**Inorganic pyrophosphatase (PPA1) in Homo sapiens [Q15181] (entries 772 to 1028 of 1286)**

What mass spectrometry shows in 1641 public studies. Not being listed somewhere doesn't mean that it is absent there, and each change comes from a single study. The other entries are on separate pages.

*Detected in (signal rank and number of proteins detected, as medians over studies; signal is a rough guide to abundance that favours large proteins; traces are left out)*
• dermis: rank 680 of 2300 (3 studies, 360 to 1400)
• podocytes: rank 740 of 2700 (2 studies, 520 to 950)
• iPSC-derived midbrain progenitor cells: rank 1200 of 6700 (1 study)
• seminal vesicle: rank 620 of 1800 (1 study)
• skeletal muscle organoids: rank 450 of 920 (1 study)
• sweat: rank 450 of 920 (2 studies, 440 to 460)
• blood neutrophils: rank 930 of 4000 (7 studies, 560 to 1000)
• THP-1 macrophages (Homo sapiens with Vaccinia virus): rank 1300 of 7200 (1 study)
• lung airway cells: rank 570 of 1500 (1 study)
• CuFi-5 cells: rank 900 of 3700 (1 study)
• SNU-475 cells: rank 480 of 1000 (1 study)
• D283 Med cells: rank 1500 of 9600 (1 study)
• heart left ventricle: rank 850 of 3100 (5 studies, 660 to 1400)
• BPH1 cells: rank 610 of 1600 (1 study)
• naive B cells: rank 880 of 3300 (2 studies, 560 to 1200)
• distal colon: rank 620 of 1600 (1 study)
• HFF cells infected with parasites (Toxoplasma gondii with Homo sapiens): rank 1000 of 4000 (1 study)
• follicular fluid: rank 490 of 980 (1 study)
• iPSC-derived microglia: rank 1300 of 6500 (3 studies, 1100 to 1600)
• right atrium: rank 1100 of 5200 (2 studies, 940 to 1400)
• type 2 skeletal muscle fibers: rank 690 of 1900 (1 study)
• intervertebral disc (Homo sapiens with Mycobacterium tuberculosis): rank 600 of 1400 (1 study)
• bone marrow stromal stem cells: rank 980 of 3700 (1 study)
• HSC-6 cells: rank 920 of 3200 (1 study)
• osteoblasts: rank 1400 of 7100 (1 study)
• saliva: rank 480 of 860 (4 studies, 240 to 810)
• neutrophils: rank 900 of 3100 (4 studies, 650 to 1000)
• pelvis bone marrow: rank 1200 of 5500 (1 study)
• NP/inner annulus fibrosus: rank 510 of 990 (1 study)
• cardiac organoids: rank 1200 of 5200 (2 studies, 1000 to 1300)
• glioblastoma stem cells: rank 890 of 2900 (2 studies, 300 to 1500)
• vertebra bone marrow: rank 1200 of 5400 (1 study)
• spinal cord: rank 470 of 820 (1 study)
• kidney organoids: rank 1000 of 3800 (2 studies, 380 to 1700)
• amygdala: rank 690 of 1700 (1 study)
• CHME3 cells: rank 1000 of 3800 (1 study)
• foreskin fibroblasts: rank 910 of 3000 (3 studies, 460 to 1100)
• Hs 578T cells: rank 1300 of 5600 (2 studies, 1100 to 1500)
• right atrial appendage: rank 1000 of 3900 (1 study)
• iPSC-derived macrophages: rank 1100 of 4500 (4 studies, 740 to 1600)
• monocytes: rank 900 of 2900 (4 studies, 630 to 1200)
• interventricular septum: rank 1200 of 5400 (1 study)
• terminal ileum: rank 660 of 1500 (1 study)
• UPMD2 cells: rank 960 of 3200 (1 study)
• proximal colon: rank 670 of 1600 (1 study)
• bile: rank 770 of 2000 (2 studies, 560 to 970)
• femoral artery: rank 1000 of 3600 (1 study)
• fibroblasts (Homo sapiens with Human betaherpesvirus 5): rank 1400 of 6900 (1 study)
• placenta: rank 690 of 1600 (3 studies, 560 to 870)
• fibroblastic foci: rank 780 of 2000 (2 studies, 620 to 940)
• intestine: rank 850 of 2400 (2 studies, 500 to 1200)
• mature scar: rank 660 of 1400 (1 study)
• menstrual blood-derived mesenchymal stem cells: rank 630 of 1300 (1 study)
• skin-derived mast cells: rank 1100 of 4100 (1 study)
• differentiated SH-SY5Y cells: rank 640 of 1300 (1 study)
• saliva (microbial community with Homo sapiens): rank 600 of 1100 (1 study)
• spleen: rank 1000 of 3200 (1 study)
• myotubes: rank 900 of 2500 (3 studies, 550 to 1100)
• sputum: rank 770 of 1800 (3 studies, 530 to 1300)
• duodenum: rank 700 of 1500 (1 study)
• trigeminal ganglion: rank 860 of 2300 (1 study)
• type 1 skeletal muscle fibers: rank 790 of 1900 (1 study)
• mural thrombus: rank 760 of 1700 (1 study)
• Hep3B2.1-7 cells: rank 1500 of 6600 (1 study)
• induced hepatocytes: rank 1400 of 5900 (1 study)
• bile duct: rank 980 of 2800 (2 studies, 580 to 1400)
• monocytes (Homo sapiens with Zika virus): rank 1000 of 2800 (1 study)
• MKN45 cells: rank 930 of 2400 (1 study)
• HEK293T cells (Homo sapiens with Human immunodeficiency virus 2): rank 540 of 820 (1 study)
• blood: rank 580 of 950 (3 studies, 390 to 840)
• carotid artery: rank 890 of 2200 (1 study)
• ReN-derived astrocytes: rank 920 of 2300 (1 study)
• decidua: rank 830 of 1900 (1 study)
• Purkinje cells: rank 1100 of 3400 (1 study)
• RH36 cells: rank 1300 of 4300 (1 study)
• skeletal muscle: rank 890 of 2100 (14 studies, middle half 780 to 960)
• SEM cells: rank 1700 of 8100 (1 study)
• alveoli: rank 720 of 1400 (1 study)
• pleura: rank 1400 of 5500 (1 study)
• TIG-3 cells: rank 1600 of 6700 (1 study)
• NUGC-4 cells: rank 980 of 2300 (1 study)
• melanoma tumor: rank 1100 of 2700 (1 study)
• intervertebral disc: rank 760 of 1400 (1 study)
• monocyte-derived dendritic cells: rank 940 of 2100 (1 study)
• mesangial cells: rank 1700 of 6800 (1 study)
• SW1710 cells: rank 1000 of 2500 (1 study)
• gingival epithelial cells: rank 700 of 1100 (1 study)
• pheochromocytoma cells: rank 1300 of 3600 (1 study)
• drain fluid: rank 810 of 1500 (1 study)
• B cells: rank 1200 of 2900 (3 studies, 230 to 3000)
• sperm: rank 1100 of 2600 (9 studies, middle half 810 to 1200)
• intermediate monocytes: rank 1400 of 4100 (1 study)
• prefrontal cortex: rank 900 of 1600 (3 studies, 230 to 1500)
• ileal surface epithelium: rank 720 of 1100 (1 study)
• iPSC-derived skeletal muscle cells: rank 780 of 1200 (1 study)
• skeletal muscle fibers: rank 1100 of 2400 (4 studies, 340 to 1600)
• HSMM-C3 cells: rank 1500 of 4100 (1 study)
• muscle-tendon tissue: rank 1300 of 3000 (1 study)
• sonicate fluid: rank 1000 of 1900 (2 studies, 550 to 1500)
• proximal tubular epithelial cells: rank 1900 of 6400 (1 study)
• olfactory mucosa: rank 1400 of 3300 (1 study)
• sensorimotor cortex: rank 1400 of 3200 (1 study)
• metastatic tumor: rank 1100 of 2100 (1 study)
• surgical drain fluid: rank 1000 of 1700 (1 study)
• pancreatic stroma: rank 1100 of 2000 (1 study)
• entorhinal cortex: rank 1700 of 4800 (1 study)
• circulating osteoprogenitor cells: rank 1400 of 2900 (1 study)
• heart: rank 1100 of 2000 (3 studies, 680 to 1400)
• soleus muscle: rank 1800 of 4700 (2 studies, 930 to 2600)
• outer annulus fibrosus: rank 1000 of 1500 (1 study)
• urine: rank 1200 of 2300 (3 studies, 780 to 1700)
• perirhinal cortex: rank 1900 of 4900 (1 study)
• N/TERT-1 keratinocytes: rank 2200 of 6900 (1 study)
• platelets: rank 1600 of 3500 (5 studies, 1100 to 2100)
• HFE145 cells: rank 1400 of 2400 (1 study)
• temporal artery: rank 1800 of 4200 (1 study)
• middle temporal gyrus: rank 1600 of 3200 (1 study)
• amnion: rank 1300 of 2100 (1 study)
• craniopharyngioma: rank 1800 of 3600 (1 study)
• myospheres: rank 1500 of 2500 (1 study)
• CA1 region of hippocampus: rank 2200 of 5300 (1 study)
• left atrial appendage: rank 1400 of 2200 (1 study)
• myocardium: rank 1700 of 2800 (1 study)
• OMM2.3 cells: rank 1800 of 3300 (1 study)
• 3D bone model: rank 1800 of 3300 (1 study)
• adipose tissue mast cells: rank 1800 of 3000 (1 study)
• VM-Cub-1 cells: rank 1700 of 2400 (1 study)
• intracellular in epithelial cells (Pseudomonas aeruginosa with Homo sapiens): rank 2300 of 4200 (1 study)
• glioblastoma primary cells: rank 2100 of 3200 (1 study)
• skin mast cells: rank 2000 of 2900 (1 study)
• occipital artery: rank 2500 of 4200 (1 study)
• temporal cortex: rank 2700 of 4800 (2 studies, 2500 to 2900)
• iPSC-derived cardioids: rank 2700 of 4600 (1 study)

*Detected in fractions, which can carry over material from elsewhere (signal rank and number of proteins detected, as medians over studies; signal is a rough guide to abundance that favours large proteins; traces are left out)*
• retina, lysis buffer extract: rank 87 of 4400 (1 study)
• HEK293 cells, soluble fraction: rank 100 of 4300 (1 study)
• Expi293F cells, extracellular vesicles: rank 85 of 2900 (1 study)
• HEK293 cells, cytosol: rank 90 of 2200 (2 studies, 34 to 140)
• C-33 A cells, cytoplasm: rank 92 of 2300 (1 study)
• KM12L4a cells, culture medium: rank 100 of 2700 (1 study)
• LS1034 cells, culture medium: rank 150 of 5700 (1 study)
• fetal cortex cerebroids, cellular CHAPS-soluble fraction: rank 110 of 2700 (1 study)
• HCT116 cells, cytoplasm: rank 120 of 3000 (2 studies, 88 to 140)
• COLO 205 cells, culture medium: rank 100 of 2200 (1 study)
• HEK293F cells, cytoplasm: rank 170 of 5700 (1 study)
• SiHa cells, cytoplasm: rank 110 of 2200 (1 study)
• HEK293F cells, cytosol: rank 130 of 2900 (1 study)
• OE21 cells, culture medium: rank 93 of 1200 (1 study)
• fibroblasts, cytosol (Homo sapiens with Murine respirovirus): rank 210 of 5900 (1 study)
• MIA PaCa-2 cells, soluble fraction: rank 120 of 2000 (1 study)
• fibroblasts, cytosol: rank 220 of 6100 (1 study)
• MDA-MB-231 cells, cytosol: rank 190 of 4200 (1 study)
• retina, RIPA buffer extract: rank 190 of 4600 (1 study)
• MDS-L cells, nucleus: rank 140 of 2400 (1 study)
• pancreatic ductal adenocarcinoma cells, secretome: rank 170 of 3100 (1 study)
• retina, extracellular vesicles: rank 110 of 1300 (1 study)
• HT-29 cells, culture medium: rank 150 of 2200 (1 study)
• K562 cells, NP-40-soluble fraction: rank 230 of 5400 (1 study)
• C91/PL cells, virions (Homo sapiens with Human T-lymphotropic virus 1): rank 140 of 2100 (1 study)
• MIA PaCa-2 cells, culture medium: rank 160 of 2600 (2 studies, 160 to 170)
• HBEC34-KT cells, culture medium: rank 120 of 1400 (1 study)
• HUVEC, culture medium: rank 180 of 3100 (1 study)
• MDA-MB-468 cells, culture medium: rank 160 of 2400 (1 study)
• colorectal cancer cell lines, culture medium: rank 210 of 4100 (1 study)
• NCI-H2081 cells, culture medium: rank 130 of 1400 (1 study)
• HNSCC cell lines, culture medium: rank 200 of 3000 (1 study)
• HCT116 cells, culture medium: rank 180 of 2400 (2 studies, 150 to 210)
• BLaER1 cells, chromatin: rank 260 of 4800 (1 study)
• MDA-MB-231 cells, sheddome supernatant: rank 180 of 2100 (1 study)
• COLO 205 cells, extracellular vesicles: rank 180 of 2100 (1 study)
• brain microvascular endothelial cells, culture medium: rank 160 of 1700 (1 study)
• LoVo cells, culture medium: rank 190 of 2100 (1 study)
• pancreatic cancer cell lines, cell surface: rank 240 of 3600 (1 study)
• LNCaP cells, extracellular vesicles: rank 260 of 3800 (1 study)
• prostate cancer cells, culture medium: rank 250 of 3600 (2 studies, 130 to 370)
• H522 cells, culture medium: rank 150 of 1300 (1 study)
• MCF10A cells, extracellular vesicles: rank 200 of 2100 (1 study)
• HD-MB03 cells, nucleus: rank 210 of 2200 (1 study)
• Ewing sarcoma xenograft tumors, plasma membrane (Homo sapiens with Mus musculus): rank 200 of 1800 (1 study)
• U937 cells, culture medium: rank 210 of 2100 (1 study)
• AGS cells, extracellular vesicles (Homo sapiens with Helicobacter pylori): rank 180 of 1600 (1 study)
• iPSC-derived astrocytes, culture medium: rank 260 of 3100 (1 study)
• spinal cord, synaptoneurosomes: rank 360 of 5500 (1 study)
• HIPEC cells, extracellular vesicles (Homo sapiens with Human betaherpesvirus 5): rank 230 of 2300 (1 study)
• breast cancer cell lines, culture medium: rank 190 of 1500 (1 study)
• lung cancer cell lines, culture medium: rank 320 of 4100 (1 study)
• A431 cells, culture medium: rank 170 of 1100 (1 study)
• AGS cells, extracellular vesicles: rank 190 of 1400 (1 study)
• angular gyrus, sarkosyl-insoluble fraction: rank 330 of 4000 (1 study)
• H2228 cells, culture medium: rank 190 of 1300 (1 study)
• PANC-1 cells, extracellular vesicles: rank 260 of 2500 (1 study)
• H1975 cells, culture medium: rank 180 of 1200 (1 study)
• Jurkat cells, extracellular vesicles: rank 350 of 4100 (2 studies, 240 to 450)
• neuroblastoma tumoroids, culture medium: rank 190 of 1200 (1 study)
• HEK293T cells, FUS droplets: rank 270 of 2400 (1 study)
• trophectoderm stem cells, extracellular vesicles: rank 270 of 2300 (1 study)
• JEG-3 cells, extracellular vesicles (Homo sapiens with Zika virus): rank 230 of 1600 (1 study)
• fetal cortex cerebroids, soluble ECM fraction: rank 300 of 2800 (1 study)
• pancreatic cancer cell lines, culture medium: rank 310 of 2900 (2 studies, 220 to 410)
• nasal epithelial cells, mucus: rank 360 of 4000 (1 study)
• 16HBE14o- cells, microvesicles: rank 360 of 3800 (1 study)
• SW480 cells, culture medium: rank 360 of 3700 (2 studies, 330 to 380)
• HEK293 cells, culture medium: rank 260 of 1900 (2 studies, 240 to 270)
• engineered vascular tissue, ECM-enriched extract (guanidine): rank 530 of 7800 (1 study)
• lung, soluble fraction: rank 290 of 2300 (1 study)
• pancreatic cancer stem cells, culture medium: rank 220 of 1400 (1 study)
• NGP cells, plasma membrane: rank 440 of 5500 (1 study)
• JEG-3 cells, extracellular vesicles: rank 240 of 1600 (1 study)
• KU812 cells, RNA-binding proteome: rank 230 of 1400 (1 study)
• BJAB cells, cell surface: rank 190 of 940 (1 study)
• HepG2 cells, culture medium: rank 200 of 1100 (1 study)
• HCT116 cells, extracellular vesicles: rank 260 of 1800 (1 study)
• HEK293T cells, extracellular vesicles: rank 360 of 3400 (2 studies, 310 to 400)
• THP-1 cells, culture medium: rank 270 of 2000 (1 study)
• SUIT-2 cells, culture medium: rank 270 of 1900 (1 study)
• PANC-1 cells, culture medium: rank 290 of 2200 (2 studies, 190 to 400)
• tumoroids, culture medium: rank 180 of 760 (1 study)
• bronchial epithelial cells, mucus: rank 410 of 4000 (1 study)
• colorectal cancer organoids, culture medium: rank 400 of 3700 (1 study)
• BxPC-3 cells, culture medium: rank 330 of 2600 (1 study)
• pancreatic cancer cells, culture medium: rank 240 of 1300 (1 study)
• MM.1S cells, cell surface: rank 360 of 2900 (1 study)
• HT-29 cells, extracellular vesicles: rank 320 of 2300 (1 study)
• 16HBE14o- cells, extracellular vesicles: rank 230 of 1200 (1 study)
• U2OS cells, nucleus: rank 370 of 3100 (1 study)
• LoVo cells, extracellular vesicles: rank 300 of 2000 (1 study)
• cancer-associated fibroblasts, culture medium: rank 430 of 4100 (1 study)
• PC-3 cells, extracellular vesicles: rank 320 of 2300 (2 studies, 210 to 440)
• fibroblasts, culture medium: rank 250 of 1300 (1 study)
• brain microvascular endothelial cells, extracellular vesicles: rank 370 of 2900 (1 study)
• BEAS-2B cells, cytoplasm: rank 420 of 3800 (1 study)
• HIPEC cells, extracellular vesicles: rank 330 of 2200 (1 study)
• glioblastoma cells, culture medium: rank 330 of 2300 (2 studies, 280 to 380)
• cancer-associated myofibroblasts, culture medium: rank 220 of 1000 (1 study)
• HCC4018 cells, culture medium: rank 270 of 1500 (1 study)
• 3D bone model, culture medium: rank 340 of 2300 (1 study)
• SW480 cells, extracellular vesicles: rank 290 of 1600 (2 studies, 240 to 340)
• Caco-2 cells, culture medium: rank 320 of 2100 (2 studies, 180 to 460)
• RKO cells, culture medium: rank 340 of 2200 (1 study)
• LAPC-4 cells, extracellular vesicles: rank 550 of 5600 (1 study)
• DiFi cells, extracellular nanoparticles: rank 260 of 1300 (1 study)
• 16HBE14o- cells, microvesicles (Homo sapiens with Mycobacteroides abscessus): rank 500 of 4500 (1 study)
• iPSC-derived astrocytes, extracellular vesicles: rank 450 of 3600 (1 study)
• MDA-MB-231 cells, extracellular vesicles: rank 340 of 2100 (2 studies, 280 to 400)
• HCT116 cells, membranes: rank 470 of 3800 (1 study)
• SU-DHL-5 cells, chromatin: rank 440 of 3400 (1 study)
• foreskin fibroblasts, cytoplasm: rank 590 of 5900 (1 study)
• apoptotic bodies, extracellular vesicles: rank 360 of 2200 (1 study)
• engineered vascular tissue, soluble extract: rank 700 of 8100 (1 study)
• iPSC-derived motor neurons, synaptosomes: rank 450 of 3300 (1 study)
• iPSC-derived astrocytes, extracellular vesicles (Homo sapiens with JC polyomavirus): rank 470 of 3600 (1 study)
• BEL-1 cells, cell surface: rank 380 of 2300 (1 study)
• AMO-1 cells, cell surface: rank 420 of 2800 (2 studies, 200 to 650)
• MDA-MB-231 cells, culture medium: rank 390 of 2300 (4 studies, 120 to 490)
• SW1573 cells, culture medium: rank 250 of 970 (1 study)
• pancreatic stellate cells, culture medium: rank 370 of 2100 (1 study)
• IMR-5 cells, plasma membrane: rank 550 of 4500 (1 study)
• MOLM-13 cells, mitochondria: rank 380 of 2100 (1 study)